# Trypanosoma cruzi Tc00.1047053509683.20, Trichohyalin-plectin-homology domain-containing protein

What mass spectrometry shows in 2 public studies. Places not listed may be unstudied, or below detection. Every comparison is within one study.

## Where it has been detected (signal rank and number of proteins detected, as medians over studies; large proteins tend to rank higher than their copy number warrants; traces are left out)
  epimastigotes  no. 1900 of 7500 (1 study)
  trypomastigotes  no. 2300 of 3400 (1 study)

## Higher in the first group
  metacyclic trypomastigotes vs epimastigotes [Trypanosoma cruzi Sylvio X10 metacyclic trypomastigotes purified from culture vs Trypanosoma cruzi Sylvio X10 epimastigotes from axenic culture]: 2.2x (n=4)
  cell-derived trypomastigotes vs epimastigotes [Trypanosoma cruzi Sylvio X10 cell culture-derived trypomastigotes from infected H9-C2 cardiomyocyte cultures vs Trypanosoma cruzi Sylvio X10 epimastigotes from axenic culture]: 1.6x (n=4)